Title: Dachshund homolog 1 (Dach1) in Mus musculus

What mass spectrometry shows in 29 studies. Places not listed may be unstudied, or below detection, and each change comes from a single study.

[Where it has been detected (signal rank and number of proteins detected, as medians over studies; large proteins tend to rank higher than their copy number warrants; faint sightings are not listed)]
- neocortex	no. 1400 of 5100 (1 study)
- podocytes	no. 1300 of 3500 (1 study)
- preMegE bone marrow progenitors	no. 1500 of 4200 (1 study)
- neuroblastoma tumor	no. 2400 of 8200 (2 studies, 2200 to 2500)
- glomerulus	no. 2200 of 6300 (3 studies, 2100 to 2800)
- glomeruli	no. 3100 of 9700 (1 study)
- head	no. 2800 of 5800 (1 study)
- embryo head	no. 3300 of 7400 (1 study)
- kidney glomerulus	no. 3700 of 8800 (1 study)
- retina	no. 3200 of 6700 (4 studies, 2400 to 4200)
- lung neutrophils	no. 2500 of 3800 (1 study)
- bone marrow neutrophils	no. 2700 of 4200 (1 study)
- preCFU-E bone marrow progenitors	no. 2900 of 4400 (1 study)
- posterior presomitic mesoderm	no. 3900 of 7800 (1 study)
- lung	no. 4100 of 8400 (3 studies, 2100 to 5900)
- anterior presomitic mesoderm	no. 4100 of 7500 (1 study)
- pancreatic islets	no. 4000 of 7200 (2 studies, 3800 to 4300)
- somites	no. 4200 of 7500 (1 study)
- neural progenitor cells	no. 4100 of 6300 (1 study)

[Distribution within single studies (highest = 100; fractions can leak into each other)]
- podocytes 100, glomerular endothelial cells 7
- fractions of neural stem cells: nucleus 100, whole 25, cytosol 2

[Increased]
- mouse embryonic fibroblasts and early iPSC colonies during reprogramming with Yamanaka factors; CYLD-deficient vs wild-type, day 4 of reprogramming: quantified only in KO day 4 (n=3)
- mouse embryonic stem cell-derived gastruloids; 96 h vs 0 h: quantified only in 96 h (n=3)

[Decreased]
- FACS-sorted blood progenitor cells from mice; GATA-2 -77 enhancer mutant vs wild type: 14× (n=3)
- brain of C57BL/6J mice; 4 weeks vs 1 week of age: quantified only in 1 week (n=9)
- kidney of C57BL/6J mice; 4 weeks vs 1 week of age: 2.4× (n=10)
- Lin-negative leukemia stem cells sorted from spleens of leukemic mice; Slc6a6 (TauT) knockout vs wild type: 2.2× (n=5)
- neocortex lysate of CD-1 mice; E15.5 vs E14: 8× (n=3)
- pancreatic islets of female mice; beta-cell Vps41 knockout vs floxed control: 3.5× (n=3)

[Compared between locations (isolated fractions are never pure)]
- mouse neural stem cells; nucleus vs whole cell input: 4.1× higher (n=4)
- mouse neural stem cells; nucleus vs cytosol: 44× higher (n=4)
- Mus musculus; podocytes vs endothelial cells: 15× higher (n=5)
- Mus musculus; preCFU-E vs preMegE, both wild type: 3.6× lower (n=3)

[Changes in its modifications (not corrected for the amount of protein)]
- S484 and/or S486 phosphorylation (Q9QYB2): striatum of mice; low dose SKF vs vehicle: quantified only in vehicle (n=4)
- T571 phosphorylation (Q9QYB2): left ventricle tissue of adult mice; enalapril and metoprolol vs saline, in sham-operated mice: 2.1× lower (n=6)